Title: Periplasmic oligopeptide-binding protein OppA (oppA), Escherichia coli

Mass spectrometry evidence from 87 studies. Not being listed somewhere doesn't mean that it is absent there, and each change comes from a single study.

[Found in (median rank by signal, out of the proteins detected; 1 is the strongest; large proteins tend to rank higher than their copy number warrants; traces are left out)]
• adhered cells: no. 13 of 1000 (1 study)
• biofilm: no. 20 of 2100 (2 studies, 3 to 38)
• cultured cells (Escherichia coli with Piromyces finnis): no. 46 of 1600 (1 study)
• cultured cells (Escherichia coli with Escherichia phage hildybeyeler): no. 93 of 2400 (1 study)
• cultured cells (Escherichia coli with Escherichia virus T7): no. 160 of 2700 (1 study)
• cultured cells: no. 120 of 1600 (71 studies, middle half 56 to 200)
• cultured cells (Escherichia coli with Eggerthella lenta): no. 140 of 1300 (1 study)
• SNU-C5 cells (Homo sapiens with Escherichia coli): no. 3000 of 9100 (1 study)

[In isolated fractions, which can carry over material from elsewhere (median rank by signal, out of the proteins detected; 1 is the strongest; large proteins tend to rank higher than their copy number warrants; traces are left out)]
• culture medium (Escherichia phage lambda with Escherichia coli): no. 20 of 1500 (1 study)
• cultured cells, protein aggregates: no. 44 of 2400 (1 study)
• cultured cells, outer membrane vesicles: no. 25 of 210 (1 study)
• cultured cells, cell surface: no. 46 of 700 (1 study)
• cultured cells, Tris-soluble fraction: no. 58 of 830 (1 study)
• cultured cells, soluble fraction: no. 99 of 2100 (1 study)
• colony biofilm, outer membrane and extracellular matrix: no. 56 of 610 (1 study)
• cultured cells, 20S particles: no. 120 of 1100 (1 study)
• cultured cells, soluble high molecular weight fraction: no. 160 of 1800 (1 study)
• cultured cells, inclusion bodies: no. 150 of 1100 (1 study)
• cultured cells, insoluble fraction: no. 190 of 1900 (3 studies, 39 to 360)
• cultured cells, 30S ribosomal particles: no. 140 of 1000 (1 study)
• cultured cells, Tris/Triton X-100-soluble fraction: no. 160 of 820 (1 study)
• cultured cells, membrane vesicles, gradient fraction 2: no. 210 of 760 (1 study)
• cultured cells, 40S particles: no. 250 of 1000 (1 study)
• cultured cells, OOPS interphase: no. 280 of 1100 (1 study)
• cultured cells, membrane vesicles, gradient fraction 3: no. 440 of 1600 (1 study)
• cultured cells, membrane vesicles: no. 440 of 1500 (1 study)
• cultured cells, membrane vesicles, gradient fraction 5: no. 500 of 2000 (1 study)
• cultured cells, membrane vesicles, gradient fraction 6: no. 500 of 2000 (1 study)
• cultured cells, membranes: no. 510 of 2000 (1 study)
• cultured cells, membrane vesicles, gradient fraction 7: no. 520 of 2000 (1 study)
• cultured cells, membrane vesicles, gradient fraction 8: no. 540 of 2000 (1 study)
• cultured cells, membrane vesicles, gradient fraction 4: no. 540 of 2000 (1 study)
• cultured cells, membrane vesicles, gradient fraction 11: no. 550 of 1900 (1 study)

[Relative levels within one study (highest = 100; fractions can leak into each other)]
• fractions of cultured cells: Tris-soluble fraction 100, Tris/Triton X-100-soluble fraction 45

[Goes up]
• L31 deletion vs wild type — Escherichia coli K-12 MG1655 cells — 2.2x (n=3)
• dnaKJ and lon deletion vs wild type — Escherichia coli MG1655 cells grown in LB — 1.5x (n=2)
• norvaline added vs no addition, editing-deficient IleRS with clpB deletion — Escherichia coli K-12 cells — 3.6x (n=4)
• norvaline added vs no addition, editing-deficient IleRS — Escherichia coli K-12 cells — 4.6x (n=4)
• relA spoT double mutant vs wild type — Escherichia coli MG1655 cultures grown to mid-log phase — 6.8x (n=3)
• early stationary phase vs exponential phase — Escherichia coli K-12 DH5α cells grown in M9LB medium — 1.7x (n=3)
• exponential phase vs lag phase — OOPS interphase (protein-RNA adducts) from UV-cross-linked Escherichia coli K-12 DH5α cells grown in M9LB medium — 1.5x (n=3)
• hfq deletion vs wild type — Escherichia coli K-12 MG1655 cells grown in Gutnick minimal medium and nitrogen-starved for 24 h — 3x (n=3)
• K4M-derived strains (cnFDH) vs K4e parent (psFDH), during mevalonate production — formatotrophic engineered Escherichia coli strains carrying a mevalonate pathway plasmid, grown on formate and glucose — 2.1x (n=4)
• K4M* strain vs K4e parental strain, during mevalonate production — engineered formatotrophic Escherichia coli K4 strains carrying the mevalonate pathway plasmid — 2.1x (n=4)
• evolved K4Me1 vs K4e parental strain, during mevalonate production — engineered formatotrophic Escherichia coli K4 strains carrying the mevalonate pathway plasmid — 1.8x (n=4)
• evolved K4Me2 vs K4e parental strain, during mevalonate production — engineered formatotrophic Escherichia coli K4 strains carrying the mevalonate pathway plasmid — 3x (n=4)
• K4M* strain vs K4e parental strain — engineered formatotrophic Escherichia coli K4 strains — 1.6x (n=3); this study has 2 more such comparisons
• glucose plus casamino acids vs glucose only, wild type — Escherichia coli BW25113 cells grown in M9 minimal medium — 2.3x (n=3)
• glucose plus casamino acids vs glucose only, argR deletion — Escherichia coli BW25113 cells grown in M9 minimal medium — 3.1x (n=3)
• glucose plus casamino acids vs glucose only, strain LY177 — Escherichia coli cells grown in M9 minimal medium — 1.6x (n=3)
• tsp deletion vs wild type — Escherichia coli K-12 MG1655 cells in late stationary phase LB culture — 1.8x (n=3)
• EPEC-0 infection (2 h) vs uninfected — human SNU-C5 colorectal cancer cells — 5.3x (n=2)
• EPEC-1 infection (2 h) vs uninfected — human SNU-C5 colorectal cancer cells — 24x (n=2)
• EPEC-2 infection (2 h) vs uninfected — human SNU-C5 colorectal cancer cells — 21x (n=2)
• EPEC-1 TirAA infection (2 h) vs uninfected — human SNU-C5 colorectal cancer cells — 31x (n=2)

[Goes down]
• periplasmic hGH production (DsbA signal peptide) vs empty vector — Escherichia coli W3110 Δrha cells carrying a rhamnose-inducible expression vector, grown in LB — 2.6x (n=3)
• periplasmic hGH production (Hbp signal peptide) vs empty vector — Escherichia coli W3110 Δrha cells carrying a rhamnose-inducible expression vector, grown in LB — 2.7x (n=3)
• periplasmic hGH production (OmpA signal peptide) vs empty vector — Escherichia coli W3110 Δrha cells carrying a rhamnose-inducible expression vector, grown in LB — 2.7x (n=3)
• fur deletion vs wild type, anaerobic growth — uropathogenic Escherichia coli CFT073 cells grown in MOPS glucose minimal medium — 2.6x (n=3)
• fur ryhB double deletion vs wild type, aerobic growth — uropathogenic Escherichia coli CFT073 cells grown in MOPS glucose minimal medium — 1.5x (n=3)
• aerobic vs anaerobic growth, wild type — uropathogenic Escherichia coli CFT073 cells grown in MOPS glucose minimal medium — 2.1x (n=3)
• aerobic vs anaerobic growth, wild type — Escherichia coli K-12 MG1655 cells grown in MOPS glucose minimal medium — 2.3x (n=3)
• 90 min outgrowth vs stationary phase (0 min) — Escherichia coli K-12 cells growing in LB — 3.9x (n=2)
• reduced CM-AMP1 (sub-lethal) vs untreated — Escherichia coli K-12 cultures — 1.6x (n=5)
• nitroxoline-resistant mutant M1 vs wild type — Escherichia coli ATCC 25922 grown to early stationary phase in Mueller-Hinton broth — 2.7x (n=4)
• nitroxoline-resistant mutant M7 vs wild type — Escherichia coli ATCC 25922 grown to early stationary phase in Mueller-Hinton broth — 2.7x (n=4)
• nitroxoline-resistant mutant M10 vs wild type — Escherichia coli ATCC 25922 grown to early stationary phase in Mueller-Hinton broth — 7.5x (n=4)
• lon E240K suppressor vs rnpA49 parent, both at 30 C — Escherichia coli K-12 MG1655 cultures — 1.7x (n=2)
• lon E240K suppressor vs rnpA49 parent, both at 40 C — Escherichia coli K-12 MG1655 cultures — 1.9x (n=2)
• corramycin (0.125x MIC) vs DMSO — Escherichia coli ATCC 25922 cells grown in LB to early stationary phase — 2.2x (n=4)
• tolC ybjP double deletion vs wild type, exponential phase — Escherichia coli BW25113 cells grown in Mueller Hinton broth, exponential phase — 1.7x (n=3)
• tolC ybjP double deletion vs wild type, stationary phase — Escherichia coli BW25113 cells grown in Mueller Hinton broth, stationary phase — 1.5x (n=3)

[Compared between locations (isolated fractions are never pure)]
• outer membrane vesicles vs parent whole bacteria — Escherichia coli cultured cells — 2.2x lower (n=3)